Title: Mus musculus Camkv (CaM kinase-like vesicle-associated protein)

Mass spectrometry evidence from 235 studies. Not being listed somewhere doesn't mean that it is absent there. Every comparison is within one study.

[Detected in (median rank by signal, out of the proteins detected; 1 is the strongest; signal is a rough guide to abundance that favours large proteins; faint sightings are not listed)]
frontal cortex	no. 170 of 4200 (3 studies, 81 to 240)
cultured hippocampal neurons	no. 200 of 4400 (1 study)
hippocampus	no. 210 of 4100 (48 studies, middle half 160 to 260)
dentate gyrus	no. 220 of 3800 (2 studies, 190 to 260)
hippocampal slice culture	no. 150 of 1800 (1 study)
prefrontal cortex	no. 280 of 5600 (4 studies, 250 to 490)
corpus callosum	no. 290 of 5100 (2 studies, 250 to 320)
cerebral cortex	no. 270 of 4400 (16 studies, middle half 260 to 370)
forebrain excitatory neurons	no. 280 of 4700 (1 study)
striatum	no. 290 of 4700 (11 studies, middle half 230 to 380)
primary neurons	no. 300 of 5000 (2 studies, 280 to 320)
caudate putamen	no. 160 of 1500 (1 study)
medial prefrontal cortex	no. 240 of 2400 (1 study)
cortex	no. 250 of 2500 (5 studies, 110 to 450)
somatosensory cortex	no. 82 of 250 (1 study)
thalamus	no. 380 of 5200 (2 studies, 320 to 440)
brain	no. 390 of 4400 (48 studies, middle half 270 to 550)
hippocampal CA pyramidal cell layer	no. 370 of 3800 (1 study)
mixed forebrain culture	no. 350 of 3300 (1 study)
hippocampal neurons	no. 530 of 7300 (2 studies, 510 to 540)
nucleus accumbens	no. 270 of 1700 (4 studies, 140 to 310)
olfactory bulb	no. 410 of 3600 (3 studies, 270 to 720)
midbrain	no. 500 of 5100 (1 study)
cortico-hippocampal neurons	no. 530 of 3800 (1 study)
motor cortex	no. 420 of 2100 (1 study)
medial forebrain bundle	no. 370 of 1500 (1 study)
cortical neurons	no. 710 of 4800 (8 studies, middle half 610 to 790)
hypothalamus	no. 680 of 3900 (9 studies, middle half 540 to 700)
dentate gyrus granule cell layer	no. 660 of 3700 (1 study)
neural retina	no. 940 of 6200 (2 studies, 900 to 980)
ventral mesencephalon	no. 470 of 1500 (1 study)
retina	no. 820 of 4400 (13 studies, middle half 580 to 1000)
cortical neurons (Mus musculus with West Nile virus)	no. 960 of 4800 (1 study)
ventral tegmental area	no. 930 of 3200 (1 study)
cerebral microvessels	no. 820 of 2300 (1 study)
circle of Willis	no. 1200 of 4000 (1 study)
inhibitory forebrain neurons	no. 1400 of 3800 (1 study)
forebrain	no. 1600 of 4700 (2 studies, 270 to 2900)
brainstem	no. 1600 of 5000 (2 studies, 1500 to 1800)
spinal cord	no. 1400 of 3400 (4 studies, 1300 to 1500)
neuroblastoma tumor	no. 2400 of 8200 (2 studies, 2400 to 2500)
hippocampal graft (Homo sapiens with Mus musculus)	no. 2600 of 7600 (1 study)
cerebellum	no. 3100 of 6300 (2 studies, 2400 to 3800)
embryonic stem cells	no. 4700 of 7200 (1 study)
brain endothelial cells	no. 5000 of 7200 (1 study)

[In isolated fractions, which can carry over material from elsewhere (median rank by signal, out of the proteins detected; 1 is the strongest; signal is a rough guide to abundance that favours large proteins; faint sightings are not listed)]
hippocampus, cytosol	no. 150 of 7800 (1 study)
hippocampus, FACS-sorted mossy fiber synaptosomes	no. 94 of 2400 (1 study)
hippocampus, autophagic vesicles	no. 91 of 1800 (1 study)
cortical neuron neurites, neurites	no. 150 of 4500 (1 study)
cerebral cortex, cytosol	no. 220 of 8200 (1 study)
hippocampus, P2 membrane fraction	no. 130 of 2900 (1 study)
cortical neuron soma, soma	no. 190 of 5800 (1 study)
brain, synaptoneurosomes	no. 170 of 4300 (1 study)
cerebral cortex, synaptosomes	no. 260 of 6400 (2 studies, 240 to 270)
hippocampus, synaptosomes	no. 210 of 3900 (6 studies, 160 to 450)
cerebral cortex, synaptoneurosomes	no. 260 of 5500 (2 studies, 250 to 270)
brain, synaptic vesicles	no. 210 of 3100 (1 study)
striatum, synaptosomes	no. 280 of 4300 (2 studies, 67 to 500)
brain, membranes	no. 300 of 3700 (4 studies, 210 to 640)
striatum, extracellular vesicles	no. 140 of 790 (1 study)
forebrain, integral membranes	no. 230 of 1900 (1 study)
brain, extracellular vesicles	no. 210 of 1300 (5 studies, 130 to 350)
striatum synaptosomes, synaptosomes	no. 310 of 2500 (1 study)
striatum, crude synaptosomes	no. 180 of 830 (1 study)
cerebral cortex, synaptic membranes	no. 220 of 1100 (1 study)
hippocampus, soluble fraction	no. 270 of 1500 (1 study)
striatum, synaptic membranes	no. 370 of 2700 (2 studies, 350 to 390)
synaptosomes	no. 340 of 2300 (2 studies, 310 to 380)
prefrontal cortex, synaptic membranes	no. 420 of 3100 (1 study)
brain, synaptosomes	no. 330 of 1800 (1 study)
hippocampus, synaptic membranes	no. 450 of 2900 (1 study)
brain, mitochondria	no. 540 of 2400 (3 studies, 280 to 590)
inferior colliculus, synaptosome-enriched P2 fraction	no. 790 of 4700 (1 study)
cortical neurons, membranes	no. 540 of 1900 (1 study)
frontal cortex, synaptosomes	no. 830 of 3100 (1 study)
brain microvessels, microvascular fragments	no. 1500 of 9100 (1 study)

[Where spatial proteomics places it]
plasma membrane	cortical neurons, E14TG2a cells

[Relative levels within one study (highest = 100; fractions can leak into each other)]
brain 100, liver 14, kidney 12
hippocampus 100, cerebral cortex 83, cerebellum 7
brain 100, liver 8, kidney 8
brain 100
dorsal spinal cord 100, paw skin 11, dorsal root ganglion 7, sciatic nerve 5
hippocampus 100, frontal cortex 66, septum 57, striatum 54, down to cerebellum 1

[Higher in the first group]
4 weeks vs 1 week of age [brain of C57BL/6J mice]: 1.5-fold (n=9)
72 h of epiblast-like cell induction vs untreated [mouse embryonic stem cells (E14TG2a) differentiated towards epiblast-like cells]: quantified only in 72 h (n=4)
120 h vs 0 h [mouse embryonic stem cell-derived gastruloids]: 1.6-fold (n=3)
E15.5 vs E14 [neocortex lysate of CD-1 mice]: 7.2-fold (n=3)
P0 vs E17 [neocortex lysate of CD-1 mice]: 2.7-fold (n=3)
E17 vs E15.5 [polysome fraction from neocortex of CD-1 mice]: 3.3-fold (n=3)

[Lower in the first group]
heterozygous Chchd10 mutant knock-in vs wild type [heart tissue of mice]: 1.6-fold (n=4)
R6/2 vs non-carrier, both with astrocyte-targeted ZFP [striatum of mice]: 3.2-fold (n=3)

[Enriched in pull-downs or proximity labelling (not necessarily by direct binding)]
anti-gephyrin antibody 3B11 pull-down vs control IgG pull-down [pull-downs with anti-gephyrin or control binders from cortex and hippocampus lysates of adult C57BL/6J mice vs pull-downs with control IgG from cortex and hippocampus lysates of adult C57BL/6J mice]: 2.2-fold (n=3, technical repeats)
anti-CAMKV IP vs no-antibody control [immunoprecipitates from mouse hippocampus]: 18-fold (n=2)
anti-α1 IP vs anti-Gria2/3 control IP [immunoprecipitates from mouse hippocampus extract]: 25-fold (n=4)
anti-α5 IP vs anti-Gria2/3 control IP [immunoprecipitates from mouse hippocampus extract]: 3.2-fold (n=4)
anti-Neuroligin 2 IP vs anti-Gria2/3 control IP [immunoprecipitates from mouse hippocampus extract]: 2.9-fold (n=4)
anti-α1 IP vs anti-Gria2/3 control IP [immunoprecipitates from mouse olfactory bulb extract]: 35-fold (n=4)
anti-α5 IP vs anti-Gria2/3 control IP [immunoprecipitates from mouse olfactory bulb extract]: 2-fold (n=4)
anti-Neuroligin 2 IP vs anti-Gria2/3 control IP [immunoprecipitates from mouse olfactory bulb extract]: 8-fold (n=4)
APEX2 labeling vs APEX2-negative control [streptavidin pull-downs from ventral midbrain of adult mice with APEX2 expressed in dopaminergic neurons]: 6.1-fold (n=4)

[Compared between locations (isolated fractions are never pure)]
brain capillary fraction vs whole brain lysate [Mus musculus]: 6.9-fold lower (n=4)
isolated brain endothelial cells vs full brain tissue [Mus musculus]: 780-fold lower (n=4)
cerebellum vs hippocampus, males [Mus musculus synaptic membranes]: 6.1-fold lower (n=4)
cerebellum vs frontal cortex [Mus musculus]: 48-fold lower (n=8)
dentate gyrus granule cells vs CA pyramidal cells [Mus musculus]: 1.7-fold lower (n=2)
dorsal spinal cord vs dorsal root ganglia [Mus musculus]: 12-fold higher (n=6)
cranial vs spinal motor neurons, both untreated at 0 h [Mus musculus]: 1.8-fold higher (n=2)
kidney vs brain [Mus musculus]: 8.2-fold lower (n=2)
kidney vs brain [Mus musculus]: 13-fold lower (n=2)
liver vs brain [Mus musculus]: 7.2-fold lower (n=2)
liver vs brain [Mus musculus]: 12-fold lower (n=2)
nucleus vs cytosol [mouse neural stem cells]: 1.6-fold lower (n=4)
telencephalon vs cerebellum [Mus musculus]: 3.6-fold higher (n=4)

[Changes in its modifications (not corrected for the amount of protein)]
S392 phosphorylation (Q3UHL1): pilocarpine-induced status epilepticus vs mock treatment, both 4 h after, diazepam given to both [hippocampus of adult male C57BL/6N mice]: 1.4-fold lower (n=4)
S404 phosphorylation (Q3UHL1): pilocarpine-induced status epilepticus vs mock treatment, both 4 h after, diazepam given to both [hippocampus of adult male C57BL/6N mice]: 1.4-fold lower (n=4)
S436 phosphorylation (Q3UHL1): pilocarpine-induced status epilepticus vs mock treatment, both 4 h after, diazepam given to both [hippocampus of adult male C57BL/6N mice]: 1.4-fold lower (n=4)
T183 phosphorylation (Q3UHL1): pilocarpine-induced status epilepticus vs mock treatment, both 4 h after, diazepam given to both [hippocampus of adult male C57BL/6N mice]: 1.4-fold higher (n=4)
T183 phosphorylation (Q3UHL1): pilocarpine-induced status epilepticus vs mock treatment, both 24 h after, diazepam given to both [hippocampus of adult male C57BL/6N mice]: 1.3-fold higher (n=4)
T321 phosphorylation (Q3UHL1): TrkC D240A;D242A knock-in vs wild type [cortex of 4-6 week-old mice]: 1.7-fold higher (n=4)
T321 phosphorylation (Q3UHL1): high KCl (56 mM, 5 min) vs low KCl (5.6 mM, 5 min) [cultured hippocampal neurons from mouse embryos (DIV21)]: 1.8-fold lower (n=4)
T321 phosphorylation (Q3UHL1): TrkC D240A;D242A knock-in vs wild type [hippocampus of 4-week-old mice]: 1.7-fold higher (n=4)
T430 phosphorylation (Q3UHL1): high KCl (56 mM, 5 min) vs low KCl (5.6 mM, 5 min) [cultured hippocampal neurons from mouse embryos (DIV21)]: 1.5-fold lower (n=4)
T438 phosphorylation (Q3UHL1): high KCl (56 mM, 5 min) vs low KCl (5.6 mM, 5 min) [cultured hippocampal neurons from mouse embryos (DIV21)]: 1.3-fold lower (n=4)
T438 phosphorylation (Q3UHL1): pilocarpine-induced status epilepticus vs mock treatment, both 4 h after, diazepam given to both [hippocampus of adult male C57BL/6N mice]: 1.5-fold lower (n=4)
T441 phosphorylation (Q3UHL1): pilocarpine-induced status epilepticus vs mock treatment, both 24 h after, diazepam given to both [hippocampus of adult male C57BL/6N mice]: 1.3-fold lower (n=4)
T441 and/or T457 phosphorylation (Q3UHL1): high KCl (56 mM, 5 min) vs low KCl (5.6 mM, 5 min) [cultured hippocampal neurons from mouse embryos (DIV21)]: 1.8-fold lower (n=4)
T446 phosphorylation (Q3UHL1): pilocarpine-induced status epilepticus vs mock treatment, both 4 h after, diazepam given to both [hippocampus of adult male C57BL/6N mice]: 1.5-fold lower (n=4)
T446 phosphorylation (Q3UHL1): pilocarpine-induced status epilepticus vs mock treatment, both 24 h after, diazepam given to both [hippocampus of adult male C57BL/6N mice]: 1.3-fold lower (n=4)
T446 phosphorylation (Q3UHL1): pilocarpine-induced status epilepticus vs mock treatment, 4 h, both given diazepam [hippocampus of adult male C57BL/6N mice]: 2-fold lower (n=4)
T449 phosphorylation (Q3UHL1): pilocarpine-induced status epilepticus vs mock treatment, both 4 h after, diazepam given to both [hippocampus of adult male C57BL/6N mice]: 1.7-fold lower (n=4)
T457 phosphorylation (Q3UHL1): pilocarpine-induced status epilepticus vs mock treatment, both 4 h after, diazepam given to both [hippocampus of adult male C57BL/6N mice]: 1.8-fold lower (n=4)